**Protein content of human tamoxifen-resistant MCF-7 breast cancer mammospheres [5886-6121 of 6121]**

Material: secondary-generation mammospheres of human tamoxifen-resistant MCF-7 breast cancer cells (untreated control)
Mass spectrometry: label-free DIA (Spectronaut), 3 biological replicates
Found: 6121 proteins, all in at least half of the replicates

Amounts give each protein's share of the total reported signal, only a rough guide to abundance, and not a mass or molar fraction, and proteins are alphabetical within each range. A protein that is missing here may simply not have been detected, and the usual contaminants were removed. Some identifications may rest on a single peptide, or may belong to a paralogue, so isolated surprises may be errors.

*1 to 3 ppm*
Uncharacterized protein (A0A2R8Y4P6); ATP-binding cassette sub-family C member 10 (ABCC10); Long-chain-fatty-acid--CoA ligase 4 (ACSL4); Adhesion G protein-coupled receptor L1 (ADGRL1); Angiomotin-like protein 2 (AMOTL2); Ankyrin repeat domain-containing protein 34A (ANKRD34A); Serine/threonine-protein phosphatase 6 regulatory ankyrin repeat subunit B (ANKRD44); AP-3 complex subunit delta-1 (AP3D1); AP-5 complex subunit zeta-1 (AP5Z1); Rho guanine nucleotide exchange factor 33 (ARHGEF33); AT-rich interactive domain-containing protein 4B (ARID4B); Armadillo repeat-containing protein 5 (ARMC5); Protein ARV1 (ARV1); Ankyrin repeat and SOCS box protein 1 (ASB1).
Asparagine synthetase domain-containing protein 1 (ASNSD1); ATPase family AAA domain-containing protein 3B (ATAD3B); Alpha-tubulin N-acetyltransferase 1 (ATAT1); Cysteine protease ATG4C (ATG4C); Serine-protein kinase ATM (ATM); Breast cancer anti-estrogen resistance protein 3 (BCAR3); RNA 5'-monophosphate methyltransferase (BCDIN3D); Branched-chain alpha-ketoacid dehydrogenase kinase (BCKDK); Dehydrogenase/reductase SDR family member 6 (BDH2); BCL2/adenovirus E1B 19 kDa protein-interacting protein 2 (BNIP2); Mitotic checkpoint serine/threonine-protein kinase BUB1 (BUB1); C2 calcium-dependent domain-containing protein 4C (C2CD4C); Probable cysteine--tRNA ligase, mitochondrial (CARS2); 3-oxoacyl-[acyl-carrier-protein] reductase (CBR4).
Coiled-coil domain-containing protein 149 (CCDC149); Coiled-coil domain-containing protein 91 (CCDC91); Cyclin-A2 (CCNA2); Cyclin-L2 (CCNL2); CD81 antigen (CD81); Cyclin-dependent kinase 13 (CDK13); Cell surface hyaluronidase CEMIP2 (CEMIP2); Cilia- and flagella-associated protein 410 (CFAP410); Carbohydrate sulfotransferase 12 (CHST12); Centriolin (CNTRL); Cytochrome c oxidase assembly factor 1 homolog (COA1); Ciliogenesis and planar polarity effector 1 (CPLANE1); EF-hand calcium-binding domain-containing protein 4A (CRACR2B); Casein kinase I isoform gamma-3 (CSNK1G3).
CBP80/20-dependent translation initiation factor (CTIF); C-X-C chemokine receptor type 1 (CXCR1); CXXC-type zinc finger protein 5 (CXXC5); Cytochrome P450 1A1 (CYP1A1); Diacylglycerol kinase theta (DGKQ); Dynamin-1 (DNM1); Diphthine methyltransferase (DPH7); Cytoplasmic dynein 2 heavy chain 1 (DYNC2H1); ER degradation-enhancing alpha-mannosidase-like protein 1 (EDEM1); Endonuclease/exonuclease/phosphatase family domain-containing protein 1 (EEPD1); Eukaryotic translation initiation factor 2-alpha kinase 1 (EIF2AK1); RNA helicase (EIF4A1); Eukaryotic translation initiation factor 4E transporter (EIF4ENIF1); Ecto-NOX disulfide-thiol exchanger 2 (ENOX2).
Epiplakin (EPPK1); Receptor tyrosine-protein kinase erbB-4 (ERBB4); Glutamate-rich protein 1 (ERICH1); EVI5-like protein (EVI5L); Protein FAM118A (FAM118A); Protocadherin Fat 1 (FAT1); F-box/LRR-repeat protein 8 (FBXL8); F-box only protein 2 (FBXO2); F-box only protein 44 (FBXO44); FYVE, RhoGEF and PH domain-containing protein 1 (FGD1); FYVE, RhoGEF and PH domain-containing protein 4 (FGD4); FGGY carbohydrate kinase domain-containing protein (FGGY); Formin-like protein 1 (FMNL1); Protein farnesyltransferase subunit beta (FNTB).
Tyrosine-protein kinase FRK (FRK); Protein furry homolog (FRY); GRB2-associated-binding protein 2 (GAB2); Guanylate-binding protein 1 (GBP1/GBP2); Growth/differentiation factor 15 (GDF15); Glucocorticoid-induced transcript 1 protein (GLCCI1); Lysosomal cholesterol signaling protein (GPR155); Histone H3.3 (H3-3B); Histone H3.1 (H3C1); Histone deacetylase 4 (HDAC4); HEAT repeat-containing protein 1 (HEATR1); Homogentisate 1,2-dioxygenase (HGD); HLA class I histocompatibility antigen, alpha chain E (HLA-E); Hyccin (HYCC1).
Inhibitor of growth protein 2 (ING2); Inhibitor of growth protein 4 (ING4); Iroquois-class homeodomain protein IRX-3 (IRX3); Integrin alpha-L (ITGAL); Integral membrane protein 2C (ITM2C); Protein Jumonji (JARID2); Kalirin (KALRN); Voltage-gated potassium channel subunit beta-2 (KCNAB2); Potassium channel subfamily K member 2 (KCNK2); Intermediate conductance calcium-activated potassium channel protein 4 (KCNN4); Bifunctional peptidase and arginyl-hydroxylase JMJD5 (KDM8); Uncharacterized protein KIAA0513 (KIAA0513); Kinesin-like protein KIF12 (KIF12); Kinesin-like protein KIF26A (KIF26A).
Keratin, type I cytoskeletal 18 (KRT18); DNA ligase 4 (LIG4); Leucine-rich repeat-containing protein 42 (LRRC42); ADP-ribose glycohydrolase MACROD2 (MACROD2); Melanoma-associated antigen D1 (MAGED1); Mucosa-associated lymphoid tissue lymphoma translocation protein 1 (MALT1); Microtubule-associated serine/threonine-protein kinase 3 (MAST3); Mediator of RNA polymerase II transcription subunit 13-like (MED13L); Mediator of RNA polymerase II transcription subunit 22 (MED22); Major facilitator superfamily domain-containing protein 9 (MFSD9); Max-like protein X (MLX); MOB kinase activator 2 (MOB2); MOB kinase activator 3A (MOB3A); Vacuolar fusion protein MON1 homolog A (MON1A).
Motile sperm domain-containing protein 3 (MOSPD3); Myb/SANT-like DNA-binding domain-containing protein 2 (MSANTD2); Myb/SANT-like DNA-binding domain-containing protein 7 (MSANTD7); Male-specific lethal 1 homolog (MSL1); Metallothionein-1F (MT1F); Maturin (MTURN); Matrix-remodeling-associated protein 7 (MXRA7); Inactive N-acetylated-alpha-linked acidic dipeptidase-like protein 2 (NAALADL2); Serine/threonine-protein kinase Nek3 (NEK3); Nucleoside diphosphate kinase 3 (NME3); Nucleoside diphosphate kinase homolog 7 (NME7); Carboxyl-terminal PDZ ligand of neuronal nitric oxide synthase protein (NOS1AP); Glucocorticoid receptor (NR3C1); Homeobox protein OTX1 (OTX1).
Endoplasmic reticulum protein SC65 (P3H4); Polyadenylate-binding protein-interacting protein 2 (PAIP2); Peroxisomal N(1)-acetyl-spermine/spermidine oxidase (PAOX); Poly [ADP-ribose] polymerase 2 (PARP2); Beta-parvin (PARVB); Protocadherin-19 (PCDH19); Protocadherin beta-13 (PCDHB13); Polycomb group RING finger protein 2 (PCGF2); Pecanex-like protein (PCNX2); Programmed cell death protein 2 (PDCD2); GPI inositol-deacylase (PGAP1); PHD finger protein 14 (PHF14); PHD and RING finger domain-containing protein 1 (PHRF1); Phosphatidylserine decarboxylase proenzyme, mitochondrial (PISD).
Membrane-associated phosphatidylinositol transfer protein 1 (PITPNM1); E3 ubiquitin-protein ligase Praja-2 (PJA2); Urokinase plasminogen activator surface receptor (PLAUR); Protein PMS2CL (PMS2CL); Putative postmeiotic segregation increased 2-like protein 11 (PMS2P11); Protein O-glucosyltransferase 2 (POGLUT2); DNA polymerase delta subunit 4 (POLD4); Nuclear envelope pore membrane protein POM 121C (POM121C); Neurabin-1 (PPP1R9A); Serine/threonine-protein phosphatase 2A regulatory subunit B'' subunit gamma (PPP2R3C); Proline-rich protein PRCC (PRCC); Prostasin (PRSS8); Ras-related protein Rab-26 (RAB26); Ras-related protein Rab-31 (RAB31).
Ras-related C3 botulinum toxin substrate 3 (RAC3); N-acylglucosamine 2-epimerase (RENBP); Arginine-glutamic acid dipeptide repeats protein (RERE); Ras-related and estrogen-regulated growth inhibitor (RERG); RE1-silencing transcription factor (REST); Refilin-A (RFLNA); Regulator of G-protein signaling 12 (RGS12); Regulator of G-protein signaling 6 (RGS6); RILP-like protein 2 (RILPL2); Zinc finger protein Rlf (RLF); Large ribosomal subunit protein eL28 (RPL28); Semaphorin-3B (SEMA3B); Secretion-regulating guanine nucleotide exchange factor (SERGEF); Serpin B6 (SERPINB6).
Serine/threonine-protein kinase Sgk3 (SGK3); SH2B adapter protein 2 (SH2B2); SHC-transforming protein 1 (SHC1); Solute carrier family 22 member 23 (SLC22A23); Mitochondrial 2-oxoglutarate/malate carrier protein (SLC25A11); Equilibrative nucleoside transporter 2 (SLC29A2); Solute carrier family 35 member F2 (SLC35F2); Stromal membrane-associated protein 2 (SMAP2); SWI/SNF-related matrix-associated actin-dependent regulator of chromatin subfamily D member 3 (SMARCD3); Structural maintenance of chromosomes protein 1A (SMC1A); Small integral membrane protein 22 (SMIM22); Sorting nexin-14 (SNX14); Sorting nexin-25 (SNX25); Nuclear autoantigen Sp-100 (SP100).
Serine/arginine-rich splicing factor 8 (SRSF8); Suppressor of tumorigenicity 14 protein (ST14); CMP-N-acetylneuraminate-beta-galactosamide-alpha-2,3-sialyltransferase 4 (ST3GAL4); Cohesin subunit SA-2 (STAG2); StAR-related lipid transfer protein 4 (STARD4); Serine/threonine-protein kinase 16 (STK16); Switch-associated protein 70 (SWAP70); Nesprin-3 (SYNE3); Nesprin-4 (SYNE4); Synaptojanin-2 (SYNJ2); Synaptopodin-2 (SYNPO2); tRNA (guanosine(18)-2'-O)-methyltransferase TARBP1 (TARBP1); TBC1 domain family member 14 (TBC1D14); TBC domain-containing protein kinase-like protein (TBCK).
Telomeric repeat-binding factor 1 (TERF1); Transcription factor AP-2-alpha (TFAP2A); Transmembrane and coiled-coil domain-containing protein 6 (TMCO6); Putative divalent cation/proton antiporter TMEM165 (TMEM165); Transmembrane protein 39A (TMEM39A); Trinucleotide repeat-containing gene 6B protein (TNRC6B); E3 ubiquitin-protein ligase TRAIP (TRAIP); Trafficking protein particle complex subunit 9 (TRAPPC9); Three-prime repair exonuclease 1 (TREX1); Mitochondrial tRNA-specific 2-thiouridylase 1 (TRMU); Tastin (TROAP); Tetratricopeptide repeat protein 12 (TTC12); E3 ubiquitin-protein ligase E3D (UBE3D); UDP-glucuronosyltransferase 2B15 (UGT2B15).
Ubiquitin carboxyl-terminal hydrolase 19 (USP19); Ubiquitin carboxyl-terminal hydrolase 35 (USP35); Ubiquitin carboxyl-terminal hydrolase 42 (USP42); Guanine nucleotide exchange factor VAV3 (VAV3); Very low-density lipoprotein receptor (VLDLR); YEATS domain-containing protein 2 (YEATS2); Zinc finger protein 275 (ZNF275); Zinc finger protein 417 (ZNF417/ZNF587); Zinc finger protein 708 (ZNF708).

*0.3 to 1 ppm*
tRNA endonuclease ANKZF1 (ANKZF1); Dual specificity protein kinase CLK4 (CLK4); CNK3/IPCEF1 fusion protein (CNK3/IPCEF1/CNKSR3); Transcription factor E2F3 (E2F3); F-box DNA helicase 1 (FBH1); Histone H2A type 2-C (H2AC20/H2AC18); Headcase protein homolog (HECA); KICSTOR subunit 2 (KICS2); Beta-1,3-N-acetylglucosaminyltransferase lunatic fringe (LFNG); MAD2L1-binding protein (MAD2L1BP); Mitoguardin 1 (MIGA1); MAP kinase-interacting serine/threonine-protein kinase 1 (MKNK1); MMS19 nucleotide excision repair protein homolog (MMS19); Mitochondrial ribosome-associated GTPase 2 (MTG2); Ral GTPase-activating protein subunit alpha-2 (RALGAPA2); Tumor protein p53-inducible protein 11 (TP53I11); Tetratricopeptide repeat protein 33 (TTC33).